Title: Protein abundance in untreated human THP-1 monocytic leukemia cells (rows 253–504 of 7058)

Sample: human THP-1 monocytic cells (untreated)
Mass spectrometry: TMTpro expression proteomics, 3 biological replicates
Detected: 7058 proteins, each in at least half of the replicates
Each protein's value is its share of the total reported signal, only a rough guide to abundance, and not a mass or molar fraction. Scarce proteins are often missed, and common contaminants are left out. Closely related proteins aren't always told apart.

Rank	Gene	Name	Share (%)
253	DDX3X	ATP-dependent RNA helicase DDX3X	0.084
254	MCM7	DNA replication licensing factor MCM7	0.084
255	APEX1	DNA repair nuclease/redox regulator APEX1	0.084
256	IMPDH2	Inosine-5'-monophosphate dehydrogenase 2	0.083
257	RPL30	Large ribosomal subunit protein eL30	0.083
258	TUBA4A	Tubulin alpha-4A chain	0.083
259	LOC111155749	Splicing factor U2AF 35 kDa subunit-like protein	0.083
260	HSPA1A	Heat shock 70 kDa protein 1A	0.082
261	RPS16	Small ribosomal subunit protein uS9	0.082
262	CACYBP	Calcyclin-binding protein	0.082
263	ANXA6	Annexin A6	0.081
264	TCOF1	Treacle protein	0.081
265	RPL7	Large ribosomal subunit protein uL30	0.081
266	EIF2S3	Eukaryotic translation initiation factor 2 subunit 3	0.08
267	SMC1A	Structural maintenance of chromosomes protein 1A	0.08
268	DHX9	ATP-dependent RNA helicase A	0.08
269	EIF3A	Eukaryotic translation initiation factor 3 subunit A	0.079
270	RPS3	Small ribosomal subunit protein uS3	0.079
271	PDIA6	Protein disulfide-isomerase A6	0.079
272	ARPC1B	Actin-related protein 2/3 complex subunit 1B	0.078
273	PDCD6IP	Programmed cell death 6-interacting protein	0.078
274	PHGDH	D-3-phosphoglycerate dehydrogenase	0.078
275	GLO1	Lactoylglutathione lyase	0.078
276	SUPT16H	FACT complex subunit SPT16	0.077
277	EIF3C	Eukaryotic translation initiation factor 3 subunit C	0.077
278	TAGLN2	Transgelin-2	0.077
279	GART	Trifunctional purine biosynthetic protein adenosine-3	0.076
280	SND1	Staphylococcal nuclease domain-containing protein 1	0.076
281	HADHB	Trifunctional enzyme subunit beta, mitochondrial	0.076
282	RPL27	Large ribosomal subunit protein eL27	0.075
283	AKR1B1	Aldo-keto reductase family 1 member B1	0.075
284	MACROH2A1	Core histone macro-H2A.1	0.074
285	RPL29	Large ribosomal subunit protein eL29	0.074
286	PSMA4	Proteasome subunit alpha type-4	0.074
287	HYOU1	Hypoxia up-regulated protein 1	0.074
288	RANGAP1	Ran GTPase-activating protein 1	0.074
289	SCP2	Sterol carrier protein 2	0.073
290	HDLBP	Vigilin	0.073
291	RUVBL1	RuvB-like 1	0.073
292	PARK7	Parkinson disease protein 7	0.072
293	NUMA1	Nuclear mitotic apparatus protein 1	0.072
294	RPL36AL	Ribosomal protein eL42-like	0.072
295	BCLAF1	Bcl-2-associated transcription factor 1	0.072
296	SF3B3	Splicing factor 3B subunit 3	0.072
297	RPL11	Large ribosomal subunit protein uL5	0.072
298	ITGB2	Integrin beta-2	0.072
299	RPL13A	Large ribosomal subunit protein uL13	0.071
300	RUVBL2	RuvB-like 2	0.071
301	PAK2	Serine/threonine-protein kinase PAK 2	0.071
302	U2AF2	Splicing factor U2AF 65 kDa subunit	0.071
303	RPL12	Large ribosomal subunit protein uL11	0.071
304	PSMA1	Proteasome subunit alpha type-1	0.07
305	TPP2	Tripeptidyl-peptidase 2	0.07
306	SAMHD1	Deoxynucleoside triphosphate triphosphohydrolase SAMHD1	0.07
307	DDX39B	Spliceosome RNA helicase DDX39B	0.07
308	MAP4	Microtubule-associated protein 4	0.07
309	EEF1D	Elongation factor 1-delta	0.07
310	SRSF3	Serine/arginine-rich splicing factor 3	0.07
311	H2AX	Histone H2AX	0.069
312	RPL37	Large ribosomal subunit protein eL37	0.069
313	PUF60	Poly(U)-binding-splicing factor PUF60	0.069
314	RPL22	Large ribosomal subunit protein eL22	0.068
315	PGD	6-phosphogluconate dehydrogenase, decarboxylating	0.068
316	CCAR2	Cell cycle and apoptosis regulator protein 2	0.068
317	HNRNPH1	Heterogeneous nuclear ribonucleoprotein H	0.068
318	DDX46	Probable ATP-dependent RNA helicase DDX46	0.067
319	HINT1	Adenosine 5'-monophosphoramidase HINT1	0.067
320	ALDH2	Aldehyde dehydrogenase, mitochondrial	0.067
321	SLC25A3	Solute carrier family 25 member 3	0.066
322	PNP	Purine nucleoside phosphorylase	0.066
323	GANAB	Neutral alpha-glucosidase AB	0.066
324	TOP2A	DNA topoisomerase 2-alpha	0.066
325	ATP2A2	Sarcoplasmic/endoplasmic reticulum calcium ATPase 2	0.066
326	DDX1	ATP-dependent RNA helicase DDX1	0.066
327	TARS1	Threonine--tRNA ligase 1, cytoplasmic	0.065
328	HCFC1	Host cell factor 1	0.065
329	PSMC1	26S proteasome regulatory subunit 4	0.065
330	PPP2R1A	Serine/threonine-protein phosphatase 2A 65 kDa regulatory subunit A alpha isoform	0.065
331	SERBP1	SERPINE1 mRNA-binding protein 1	0.065
332	ATXN2L	Ataxin-2-like protein	0.064
333	UBE2I	SUMO-conjugating enzyme UBC9	0.064
334	MCM5	DNA replication licensing factor MCM5	0.064
335	TMPO	Lamina-associated polypeptide 2, isoform alpha	0.064
336	VARS1	Valine--tRNA ligase	0.063
337	ADAR	Double-stranded RNA-specific adenosine deaminase	0.063
338	PLIN3	Perilipin-3	0.063
339	SF3B2	Splicing factor 3B subunit 2	0.063
340	PSMD1	26S proteasome non-ATPase regulatory subunit 1	0.063
341	YARS1	Tyrosine--tRNA ligase, cytoplasmic	0.062
342	RPS27	Small ribosomal subunit protein eS27	0.062
343	RPS18	Small ribosomal subunit protein uS13	0.062
344	CES1	Liver carboxylesterase 1	0.062
345	TOP1	DNA topoisomerase 1	0.062
346	EFTUD2	116 kDa U5 small nuclear ribonucleoprotein component	0.062
347	NUDC	Nuclear migration protein nudC	0.061
348	ABCE1	ATP-binding cassette sub-family E member 1	0.061
349	PRMT1	Protein arginine N-methyltransferase 1	0.061
350	GSPT1	Eukaryotic peptide chain release factor GTP-binding subunit ERF3A	0.061
351	YWHAQ	14-3-3 protein theta	0.061
352	SMAP2	Stromal membrane-associated protein 2	0.061
353	FH	Fumarate hydratase, mitochondrial	0.06
354	FUS	RNA-binding protein FUS	0.06
355	DDX17	Probable ATP-dependent RNA helicase DDX17	0.06
356	CDC37	Hsp90 co-chaperone Cdc37	0.06
357	RAC1	Ras-related C3 botulinum toxin substrate 1	0.06
358	PRKCSH	Glucosidase 2 subunit beta	0.06
359	SMC2	Structural maintenance of chromosomes protein 2	0.059
360	RSL1D1	Ribosomal L1 domain-containing protein 1	0.059
361	RPS5	Small ribosomal subunit protein uS7	0.059
362	CDC42	Cell division control protein 42 homolog	0.059
363	CHCHD3	MICOS complex subunit MIC19	0.059
364	DECR1	2,4-dienoyl-CoA reductase [(3E)-enoyl-CoA-producing], mitochondrial	0.059
365	RPS10	Small ribosomal subunit protein eS10	0.059
366	DNAJA1	DnaJ homolog subfamily A member 1	0.058
367	SARNP	SAP domain-containing ribonucleoprotein	0.058
368	RPL32	Large ribosomal subunit protein eL32	0.058
369	ACO2	Aconitate hydratase, mitochondrial	0.058
370	RPS24	Small ribosomal subunit protein eS24	0.058
371	SSRP1	FACT complex subunit SSRP1	0.057
372	RPLP0	Large ribosomal subunit protein uL10	0.057
373	MTA2	Metastasis-associated protein MTA2	0.057
374	SRSF6	Serine/arginine-rich splicing factor 6	0.057
375	CAPRIN1	Caprin-1	0.057
376	UBAP2L	Ubiquitin-associated protein 2-like	0.057
377	RPL37A	Large ribosomal subunit protein eL43	0.057
378	CBX3	Chromobox protein homolog 3	0.057
379	EIF4A3	Eukaryotic initiation factor 4A-III	0.057
380	OLA1	Obg-like ATPase 1	0.057
381	RPL31	Large ribosomal subunit protein eL31	0.056
382	MATR3	Matrin-3	0.056
383	COMT	Catechol O-methyltransferase	0.056
384	ATP6V1B2	V-type proton ATPase subunit B, brain isoform	0.056
385	GTF2I	General transcription factor II-I	0.056
386	NSF	Vesicle-fusing ATPase	0.056
387	RCC2	Protein RCC2	0.056
388	RPL38	Large ribosomal subunit protein eL38	0.056
389	ARCN1	Coatomer subunit delta	0.056
390	SMC3	Structural maintenance of chromosomes protein 3	0.056
391	SEPTIN7	Septin-7	0.056
392	ESYT1	Extended synaptotagmin-1	0.055
393	KIF5B	Kinesin-1 heavy chain	0.055
394	KHDRBS1	KH domain-containing, RNA-binding, signal transduction-associated protein 1	0.055
395	RARS1	Arginine--tRNA ligase, cytoplasmic	0.055
396	EIF3H	Eukaryotic translation initiation factor 3 subunit H	0.055
397	SRRT	Serrate RNA effector molecule homolog	0.055
398	NAA15	N-alpha-acetyltransferase 15, NatA auxiliary subunit	0.055
399	PFKP	ATP-dependent 6-phosphofructokinase, platelet type	0.055
400	KTN1	Kinectin	0.055
401	UBE2V2	Ubiquitin-conjugating enzyme E2 variant 2	0.054
402	PSIP1	PC4 and SFRS1-interacting protein	0.054
403	ATP5PO	ATP synthase peripheral stalk subunit OSCP, mitochondrial	0.054
404	CS	Citrate synthase, mitochondrial	0.054
405	RBBP7	Histone-binding protein RBBP7	0.054
406	CAND1	Cullin-associated NEDD8-dissociated protein 1	0.054
407	HP1BP3	Heterochromatin protein 1-binding protein 3	0.054
408	S100A4	Protein S100-A4	0.054
409	PPIF	Peptidyl-prolyl cis-trans isomerase F, mitochondrial	0.053
410	SNU13	NHP2-like protein 1	0.053
411	TOP2B	DNA topoisomerase 2-beta	0.053
412	CDK1	Cyclin-dependent kinase 1	0.052
413	LMNB2	Lamin-B2	0.052
414	RPL34	Large ribosomal subunit protein eL34	0.052
415	HDGF	Hepatoma-derived growth factor	0.052
416	UBA2	SUMO-activating enzyme subunit 2	0.052
417	PTMA	Prothymosin alpha	0.052
418	SAFB	Scaffold attachment factor B1	0.052
419	UQCRC2	Cytochrome b-c1 complex subunit 2, mitochondrial	0.051
420	NAP1L1	Nucleosome assembly protein 1-like 1	0.051
421	UQCRC1	Cytochrome b-c1 complex subunit 1, mitochondrial	0.051
422	PRPF40A	Pre-mRNA-processing factor 40 homolog A	0.051
423	PPA1	Inorganic pyrophosphatase	0.051
424	CORO1C	Coronin-1C	0.051
425	RAB7A	Ras-related protein Rab-7a	0.051
426	RTCB	RNA-splicing ligase RtcB homolog	0.051
427	PPM1G	Protein phosphatase 1G	0.051
428	PSMD2	26S proteasome non-ATPase regulatory subunit 2	0.051
429	GLUD1	Glutamate dehydrogenase 1, mitochondrial	0.051
430	COPB2	Coatomer subunit beta'	0.05
431	SERPINH1	Serpin H1	0.05
432	EIF4B	Eukaryotic translation initiation factor 4B	0.05
433	RPL35	Large ribosomal subunit protein uL29	0.05
434	SAE1	SUMO-activating enzyme subunit 1	0.05
435	VDAC3	Non-selective voltage-gated ion channel VDAC3	0.05
436	EIF3I	Eukaryotic translation initiation factor 3 subunit I	0.05
437	DBNL	Drebrin-like protein	0.05
438	ECH1	Delta(3,5)-Delta(2,4)-dienoyl-CoA isomerase, mitochondrial	0.05
439	GARS1	Glycine--tRNA ligase	0.049
440	COPA	Coatomer subunit alpha	0.049
441	BCAP31	B-cell receptor-associated protein 31	0.049
442	CPSF6	Cleavage and polyadenylation specificity factor subunit 6	0.049
443	AIMP1	Aminoacyl tRNA synthase complex-interacting multifunctional protein 1	0.049
444	HNRNPUL2	Heterogeneous nuclear ribonucleoprotein U-like protein 2	0.049
445	PHB2	Prohibitin-2	0.049
446	ZYX	Zyxin	0.049
447	APEH	Acylamino-acid-releasing enzyme	0.049
448	VAPA	Vesicle-associated membrane protein-associated protein A	0.049
449	ETFA	Electron transfer flavoprotein subunit alpha, mitochondrial	0.048
450	SHMT2	Serine hydroxymethyltransferase, mitochondrial	0.048
451	EIF5B	Eukaryotic translation initiation factor 5B	0.048
452	SRP72	Signal recognition particle subunit SRP72	0.048
453	RRM1	Ribonucleoside-diphosphate reductase large subunit	0.048
454	EIF3B	Eukaryotic translation initiation factor 3 subunit B	0.048
455	RPL15	Large ribosomal subunit protein eL15	0.047
456	PCBP2	Poly(rC)-binding protein 2	0.047
457	ADH5	Alcohol dehydrogenase class-3	0.047
458	DNAJC8	DnaJ homolog subfamily C member 8	0.047
459	GRK2	Beta-adrenergic receptor kinase 1	0.047
460	COTL1	Coactosin-like protein	0.047
461	NUDT21	Cleavage and polyadenylation specificity factor subunit 5	0.047
462	DARS1	Aspartate--tRNA ligase, cytoplasmic	0.047
463	DNAJC7	DnaJ homolog subfamily C member 7	0.047
464	EDF1	Endothelial differentiation-related factor 1	0.046
465	DNMT1	DNA (cytosine-5)-methyltransferase 1	0.046
466	ADSS2	Adenylosuccinate synthetase isozyme 2	0.046
467	RPN2	Dolichyl-diphosphooligosaccharide--protein glycosyltransferase subunit 2	0.046
468	RBM14	RNA-binding protein 14	0.046
469	ATP5F1C	ATP synthase F(1) complex subunit gamma, mitochondrial	0.045
470	DLST	Dihydrolipoyllysine-residue succinyltransferase component of 2-oxoglutarate dehydrogenase complex, mitochondrial	0.045
471	RAB11B	Ras-related protein Rab-11B	0.045
472	NPEPPS	Puromycin-sensitive aminopeptidase	0.045
473	MAT2A	S-adenosylmethionine synthase isoform type-2	0.045
474	PPID	Peptidyl-prolyl cis-trans isomerase D	0.045
475	MTDH	Protein LYRIC	0.045
476	ARPC2	Actin-related protein 2/3 complex subunit 2	0.045
477	H1-10	Histone H1.10	0.045
478	DUT	Deoxyuridine 5'-triphosphate nucleotidohydrolase, mitochondrial	0.045
479	DEK	Protein DEK	0.045
480	CAPZB	F-actin-capping protein subunit beta	0.045
481	DNM2	Dynamin-2	0.045
482	METAP1	Methionine aminopeptidase 1	0.044
483	TFRC	Transferrin receptor protein 1	0.044
484	LONP1	Lon protease homolog, mitochondrial	0.044
485	TCEA1	Transcription elongation factor A protein 1	0.044
486	CSE1L	Exportin-2	0.044
487	ARPC5	Actin-related protein 2/3 complex subunit 5	0.044
488	LARS1	Leucine--tRNA ligase, cytoplasmic	0.043
489	SDHA	Succinate dehydrogenase [ubiquinone] flavoprotein subunit, mitochondrial	0.043
490	FKBP3	Peptidyl-prolyl cis-trans isomerase FKBP3	0.043
491	SNRPF	Small nuclear ribonucleoprotein F	0.043
492	RPS21	Small ribosomal subunit protein eS21	0.043
493	HMGA1	High mobility group protein HMG-I/HMG-Y	0.043
494	EEA1	Early endosome antigen 1	0.043
495	SNRNP70	U1 small nuclear ribonucleoprotein 70 kDa	0.043
496	PPA2	Inorganic pyrophosphatase 2, mitochondrial	0.043
497	G6PD	Glucose-6-phosphate 1-dehydrogenase	0.043
498	GCN1	Stalled ribosome sensor GCN1	0.043
499	UQCRB	Cytochrome b-c1 complex subunit 7	0.043
500	STMN1	Stathmin	0.043
501	PDLIM1	PDZ and LIM domain protein 1	0.043
502	CAPNS1	Calpain small subunit 1	0.043
503	FARSB	Phenylalanine--tRNA ligase beta subunit	0.042
504	SNRNP200	U5 small nuclear ribonucleoprotein 200 kDa helicase	0.042